**Cell-surface glycoproteins of human RS4;11 B-ALL cells compared with EBV-transformed B lymphoblastoid cells [1-189 of 758]**

RS4;11 is a B-cell precursor acute lymphoblastic leukemia line with an MLL-AF4 (KMT2A-AFF1) fusion. Its surface glycoproteins were compared with those of an EBV-transformed B lymphoblastoid line, a model of mature, activated B cells. In both, surface glycans were biotin-tagged on live cells, and tagged proteins were pulled down and measured by label-free mass spectrometry.

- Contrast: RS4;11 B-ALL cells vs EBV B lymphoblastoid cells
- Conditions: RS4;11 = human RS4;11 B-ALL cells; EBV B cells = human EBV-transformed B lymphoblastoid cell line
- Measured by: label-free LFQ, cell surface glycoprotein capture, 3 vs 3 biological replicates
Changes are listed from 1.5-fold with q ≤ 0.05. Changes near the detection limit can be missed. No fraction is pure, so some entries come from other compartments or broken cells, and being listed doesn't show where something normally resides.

Of 2684 proteins tested, 342 were higher and 416 lower in “RS4;11” than in “EBV B cells”.

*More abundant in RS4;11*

| gene name | protein name | fold change | consistent replicates | q |
| --- | --- | --- | --- | --- |
| EPHA3 | Ephrin type-A receptor 3 | 460× | 3/3 | 0.0001 |
| PLXND1 | Plexin-D1 | 390× | 3/3 | 4e-05 |
| NECTIN2 | Nectin-2 | 380× | 3/3 | 2e-05 |
| IGF1R | Insulin-like growth factor 1 receptor | 270× | 3/3 | 5e-05 |
| NCAM1 | Neural cell adhesion molecule 1 | 220× | 3/3 | 0.0001 |
| IL7R | Interleukin-7 receptor subunit alpha | 180× | 3/3 | 0.0003 |
| FZD2 | Frizzled-2 | 150× | 3/3 | 1e-05 |
| CD9 | CD9 antigen | 120× | 3/3 | 2e-05 |
| PDGFRB | Platelet-derived growth factor receptor beta | 89× | 3/3 | 1e-05 |
| PTPRF | Receptor-type tyrosine-protein phosphatase F | 73× | 3/3 | 0.0002 |
| ITGA2 | Integrin alpha-2 | 73× | 3/3 | 0.0001 |
| EPHB4 | Ephrin type-B receptor 4 | 70× | 3/3 | 0.0003 |
| MYO1B | Unconventional myosin-Ib | 63× | 3/3 | 0.0003 |
| PTK7 | Inactive tyrosine-protein kinase 7 | 62× | 3/3 | 3e-05 |
| NRP2 | Neuropilin-2 | 50× | 3/3 | 0.002 |
| ADCY9 | Adenylate cyclase type 9 | 44× | 3/3 | 0.0001 |
| ITGA5 | Integrin alpha-5 | 43× | 3/3 | 0.0001 |
| PODXL | Podocalyxin | 40× | 3/3 | 0.001 |
| ATP1A3 | Sodium/potassium-transporting ATPase subunit alpha-3 | 38× | 3/3 | 0.0001 |
| MFGE8 | Lactadherin | 31× | 3/3 | 5e-05 |
| RECK | Reversion-inducing cysteine-rich protein with Kazal motifs | 30× | 3/3 | 0.0006 |
| ENG | Endoglin | 27× | 3/3 | 0.0001 |
| NEO1 | Neogenin | 26× | 3/3 | 0.002 |
| SERINC5 | Serine incorporator 5 | 25× | 3/3 | 0.0004 |
| IRAG2 | Inositol 1,4,5-triphosphate receptor associated 2 | 25× | 3/3 | 0.0002 |
| IL17RA | Interleukin-17 receptor A | 21× | 3/3 | 0.0002 |
| SLC8A1 | Sodium/calcium exchanger 1 | 21× | 3/3 | 0.0004 |
| ANPEP | Aminopeptidase N | 21× | 3/3 | 0.003 |
| TSPAN14 | Tetraspanin-14 | 19× | 3/3 | 0.0002 |
| CD72 | B-cell differentiation antigen CD72 | 18× | 3/3 | 0.0008 |
| NOTCH2 | Neurogenic locus notch homolog protein 2 | 16× | 3/3 | 0.0002 |
| L1CAM | Neural cell adhesion molecule L1 | 16× | 3/3 | 0.0004 |
| CAMK2D | Calcium/calmodulin-dependent protein kinase type II subunit delta | 16× | 3/3 | 0.002 |
| UHRF1 | E3 ubiquitin-protein ligase UHRF1 | 15× | 3/3 | 0.0007 |
| PXDN | Peroxidasin homolog | 14× | 3/3 | 0.01 |
| LRP6 | Low-density lipoprotein receptor-related protein 6 | 14× | 3/3 | 0.0002 |
| CELSR2 | Cadherin EGF LAG seven-pass G-type receptor 2 | 14× | 3/3 | 0.001 |
| TOP2B | DNA topoisomerase 2-beta | 13× | 3/3 | 0.0001 |
| ASS1 | Argininosuccinate synthase | 12× | 3/3 | 0.01 |
| UBASH3B | Ubiquitin-associated and SH3 domain-containing protein B | 12× | 3/3 | 0.01 |
| FLT3 | Receptor-type tyrosine-protein kinase FLT3 | 12× | 3/3 | 0.004 |
| ADAM15 | Disintegrin and metalloproteinase domain-containing protein 15 | 11× | 3/3 | 0.002 |
| MCAM | Cell surface glycoprotein MUC18 | 11× | 3/3 | 0.0003 |
| PTPRK | Receptor-type tyrosine-protein phosphatase kappa | 9.8× | 3/3 | 0.005 |
| GGH | Gamma-glutamyl hydrolase | 9.7× | 3/3 | 0.004 |
| H2BC21/H2BC3/H2BC17/… | Histone H2B type 2-E | 9.6× | 3/3 | 0.002 |
| EPHB3 | Ephrin type-B receptor 3 | 9.5× | 3/3 | 0.004 |

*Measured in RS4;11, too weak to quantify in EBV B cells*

| symbol | description | replicates detected |
| --- | --- | --- |
| MMP14 | Matrix metalloproteinase-14 | 3/3 |
| BCAM | Basal cell adhesion molecule | 3/3 |
| CKAP4 | Cytoskeleton-associated protein 4 | 3/3 |
| ROR1 | Inactive tyrosine-protein kinase transmembrane receptor ROR1 | 3/3 |
| CD96 | T-cell surface protein tactile | 3/3 |
| CELSR1 | Cadherin EGF LAG seven-pass G-type receptor 1 | 3/3 |
| ITGA6 | Integrin alpha-6 | 3/3 |
| ELFN2 | Protein phosphatase 1 regulatory subunit 29 | 3/3 |
| WNT16 | Protein Wnt-16 | 3/3 |
| IL1RAP | Interleukin-1 receptor accessory protein | 3/3 |
| DPEP1 | Dipeptidase 1 | 3/3 |
| CLEC14A | C-type lectin domain family 14 member A | 3/3 |
| EMILIN1 | EMILIN-1 | 3/3 |
| LRRC15 | Leucine-rich repeat-containing protein 15 | 3/3 |
| UGT3A2 | UDP-glucuronosyltransferase 3A2 | 3/3 |
| DNTT | DNA nucleotidylexotransferase | 3/3 |
| VPREB1 | Immunoglobulin iota chain | 3/3 |
| NOTCH3 | Neurogenic locus notch homolog protein 3 | 3/3 |
| CD248 | Endosialin | 3/3 |
| JAM3 | Junctional adhesion molecule C | 3/3 |
| JAG2 | Protein jagged-2 | 3/3 |
| TSPO | Translocator protein | 3/3 |
| FZD1 | Frizzled-1 | 3/3 |
| TSPAN9 | Tetraspanin-9 | 3/3 |
| RGMA | Repulsive guidance molecule A | 3/3 |
| ERVH48-1 | Suppressyn | 3/3 |
| BST1 | ADP-ribosyl cyclase/cyclic ADP-ribose hydrolase 2 | 3/3 |
| LGALS3BP | Galectin-3-binding protein | 3/3 |
| MERTK | Tyrosine-protein kinase Mer | 3/3 |
| TSPAN13 | Tetraspanin-13 | 3/3 |
| NGFR | Tumor necrosis factor receptor superfamily member 16 | 3/3 |
| MYORG | Myogenesis-regulating glycosidase | 3/3 |
| KCNJ2 | Inward rectifier potassium channel 2 | 3/3 |
| TCL1A | T-cell leukemia/lymphoma protein 1A | 3/3 |
| ITGA8 | Integrin alpha-8 | 3/3 |
| MT1X/MT2A/MT1G/… | Metallothionein-1X | 3/3 |
| FAT1 | Protocadherin Fat 1 | 3/3 |
| TGFBR2 | TGF-beta receptor type-2 | 3/3 |
| ENPP1 | Ectonucleotide pyrophosphatase/phosphodiesterase family member 1 | 3/3 |
| PI16 | Peptidase inhibitor 16 | 3/3 |
| HTRA3 | Serine protease HTRA3 | 3/3 |
| RTN4R | Reticulon-4 receptor | 3/3 |
| KCNQ5 | Potassium voltage-gated channel subfamily KQT member 5 | 3/3 |
| STK39 | STE20/SPS1-related proline-alanine-rich protein kinase | 3/3 |
| CRMP1 | Dihydropyrimidinase-related protein 1 | 3/3 |
| PROCR | Endothelial protein C receptor | 3/3 |
| FLRT1 | Leucine-rich repeat transmembrane protein FLRT1 | 3/3 |

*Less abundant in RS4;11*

| gene | description | fold change | consistent replicates | q |
| --- | --- | --- | --- | --- |
| SEMA7A | Semaphorin-7A | 6700× | 2/2 | 1e-05 |
| CACNA2D1 | Voltage-dependent calcium channel subunit alpha-2/delta-1 | 730× | 3/3 | 8e-05 |
| ITGAL | Integrin alpha-L | 560× | 3/3 | 0.0001 |
| HLA-DQB1 | HLA class II histocompatibility antigen, DQ beta 1 chain | 530× | 3/3 | 5e-05 |
| PTPRC | Receptor-type tyrosine-protein phosphatase C | 510× | 3/3 | 4e-05 |
| SAMHD1 | Deoxynucleoside triphosphate triphosphohydrolase SAMHD1 | 180× | 2/2 | 0.0003 |
| FAS | Tumor necrosis factor receptor superfamily member 6 | 73× | 3/3 | 4e-05 |
| CD109 | CD109 antigen | 71× | 3/3 | 0.0002 |
| ITGB2 | Integrin beta-2 | 70× | 3/3 | 1e-05 |
| IL4I1 | L-amino-acid oxidase | 68× | 3/3 | 0.0001 |
| TUBB2B | Tubulin beta-2B chain | 51× | 2/2 | 0.0001 |
| EHD4 | EH domain-containing protein 4 | 49× | 2/2 | 0.003 |
| CD82 | CD82 antigen | 46× | 3/3 | 0.0001 |
| DSG2 | Desmoglein-2 | 45× | 3/3 | 0.0008 |
| CDH1 | Cadherin-1 | 44× | 2/2 | 0.0001 |
| LSAMP | Limbic system-associated membrane protein | 40× | 2/2 | 0.007 |
| BST2 | Bone marrow stromal antigen 2 | 39× | 3/3 | 0.001 |
| LMNA | Prelamin-A/C | 39× | 3/3 | 0.001 |
| LILRB1 | Leukocyte immunoglobulin-like receptor subfamily B member 1 | 37× | 3/3 | 5e-05 |
| LGALS1 | Galectin-1 | 34× | 3/3 | 0.0002 |
| IL3RA | Interleukin-3 receptor subunit alpha | 32× | 3/3 | 0.0003 |
| CD300A | CMRF35-like molecule 8 | 29× | 2/2 | 0.0004 |
| CD40 | Tumor necrosis factor receptor superfamily member 5 | 29× | 3/3 | 0.0002 |
| MYO1G | Unconventional myosin-Ig | 27× | 3/3 | 5e-05 |
| CD70 | CD70 antigen | 25× | 3/3 | 5e-05 |
| HLA-DRB1 | HLA class II histocompatibility antigen, DRB1 beta chain | 23× | 3/3 | 0.001 |
| ATP1B1 | Sodium/potassium-transporting ATPase subunit beta-1 | 22× | 3/3 | 0.0002 |
| EHD1 | EH domain-containing protein 1 | 21× | 3/3 | 0.002 |
| STOM | Stomatin | 21× | 3/3 | 0.002 |
| JCHAIN | Immunoglobulin J chain | 20× | 2/2 | 0.002 |
| STAT1 | Signal transducer and activator of transcription 1-alpha/beta | 20× | 3/3 | 0.0009 |
| ADGRE2 | Adhesion G protein-coupled receptor E2 | 17× | 3/3 | 0.0003 |
| HLA-DPA1 | HLA class II histocompatibility antigen, DP alpha 1 chain | 17× | 3/3 | 0.001 |
| DOCK8 | Dedicator of cytokinesis protein 8 | 16× | 3/3 | 0.003 |
| CNN2 | Calponin-2 | 15× | 3/3 | 8e-05 |
| HLA-DRA | HLA class II histocompatibility antigen, DR alpha chain | 15× | 3/3 | 0.0007 |
| IRF4 | Interferon regulatory factor 4 | 15× | 3/3 | 0.0003 |
| RAB27A | Ras-related protein Rab-27A | 14× | 3/3 | 0.0002 |
| KCNN4 | Intermediate conductance calcium-activated potassium channel protein 4 | 14× | 3/3 | 0.0001 |
| PLEC | Plectin | 14× | 3/3 | 0.0005 |
| KCNMA1 | Calcium-activated potassium channel subunit alpha-1 | 14× | 3/3 | 0.001 |
| HLA-DPB1 | HLA class II histocompatibility antigen, DP beta 1 chain | 13× | 3/3 | 0.001 |
| MYO1C | Unconventional myosin-Ic | 12× | 3/3 | 0.003 |
| PLXNC1 | Plexin-C1 | 12× | 3/3 | 0.0003 |
| SIRPA | Tyrosine-protein phosphatase non-receptor type substrate 1 | 11× | 3/3 | 0.001 |
| HLA-DMB | HLA class II histocompatibility antigen, DM beta chain | 11× | 2/2 | 0.001 |
| ARHGAP17 | Rho GTPase-activating protein 17 | 11× | 2/2 | 0.02 |

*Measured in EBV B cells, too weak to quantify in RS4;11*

| gene name | description | replicates detected |
| --- | --- | --- |
| CYBB | NADPH oxidase 2 | 3/3 |
| CD2 | T-cell surface antigen CD2 | 3/3 |
| CD37 | Leukocyte antigen CD37 | 3/3 |
| CR2 | Complement receptor type 2 | 3/3 |
| CCR7 | C-C chemokine receptor type 7 | 3/3 |
| SLAMF6 | SLAM family member 6 | 3/3 |
| SLAMF7 | SLAM family member 7 | 3/3 |
| CD200 | OX-2 membrane glycoprotein | 3/3 |
| ITGA1 | Integrin alpha-1 | 3/3 |
| GPR183 | G-protein coupled receptor 183 | 3/3 |
| CD86 | T-lymphocyte activation antigen CD86 | 3/3 |
| BTLA | B- and T-lymphocyte attenuator | 3/3 |
| FCGR2C | Low affinity immunoglobulin gamma Fc region receptor II-c | 3/3 |
| GPR15 | G-protein coupled receptor 15 | 3/3 |
| CD80 | T-lymphocyte activation antigen CD80 | 3/3 |
| CD274 | Programmed cell death 1 ligand 1 | 3/3 |
| TLR10 | Toll-like receptor 10 | 3/3 |
| CNTN1 | Contactin-1 | 3/3 |
| MS4A1 | B-lymphocyte antigen CD20 | 3/3 |
| ITGAM | Integrin alpha-M | 3/3 |
| STRA6 | Receptor for retinol uptake STRA6 | 3/3 |
| TNFRSF13B | Tumor necrosis factor receptor superfamily member 13B | 3/3 |
| SELPLG | P-selectin glycoprotein ligand 1 | 3/3 |
| PTPRCAP | Protein tyrosine phosphatase receptor type C-associated protein | 3/3 |
| CLEC17A | C-type lectin domain family 17, member A | 3/3 |
| SIRPG | Signal-regulatory protein gamma | 3/3 |
| RAB33B | Ras-related protein Rab-33B | 3/3 |
| HLA-F | HLA class I histocompatibility antigen, alpha chain F | 3/3 |
| MSH6 | DNA mismatch repair protein Msh6 | 3/3 |
| TMEM154 | Transmembrane protein 154 | 3/3 |
| TNFSF9 | Tumor necrosis factor ligand superfamily member 9 | 3/3 |
| ADGRG5 | Adhesion G-protein coupled receptor G5 | 3/3 |
| RAB38 | Ras-related protein Rab-38 | 3/3 |
| HLA-DOB | HLA class II histocompatibility antigen, DO beta chain | 3/3 |
| SLC7A7 | Y+L amino acid transporter 1 | 3/3 |
| TLR6 | Toll-like receptor 6 | 3/3 |
| CNR2 | Cannabinoid receptor 2 | 3/3 |
| EBI3 | Interleukin-27 subunit beta | 3/3 |
| ACAP1 | Arf-GAP with coiled-coil, ANK repeat and PH domain-containing protein 1 | 3/3 |
| TACSTD2 | Tumor-associated calcium signal transducer 2 | 3/3 |
| CD27 | CD27 antigen | 3/3 |
| FCGR2B | Low affinity immunoglobulin gamma Fc region receptor II-b | 3/3 |
| PILRA | Paired immunoglobulin-like type 2 receptor alpha | 3/3 |
| SDAD1 | Protein SDA1 homolog | 3/3 |
| SIRPB1 | Signal-regulatory protein beta-1 isoform 3 | 3/3 |
| MYO1E | Unconventional myosin-Ie | 3/3 |
| MVP | Major vault protein | 3/3 |
| TNFRSF17 | Tumor necrosis factor receptor superfamily member 17 | 3/3 |

On the lymphoblastoid side, activated mature B-cell and antigen-presentation markers are higher or only detected there: CD40, CD70, CD86, CR2 (CD21), CCR7, HLA class II, PTPRC (CD45) and the beta-2 integrin LFA-1. RS4;11 instead shows receptors typical of B-cell precursors and MLL-rearranged leukemia, including IL7R, ROR1, NCAM1, EPHA3 and IGF1R. The comparison sets a leukemia line against a virus-transformed mature B-cell line, not against normal B-cell precursors, so it mixes differences in malignancy with differences in maturation stage.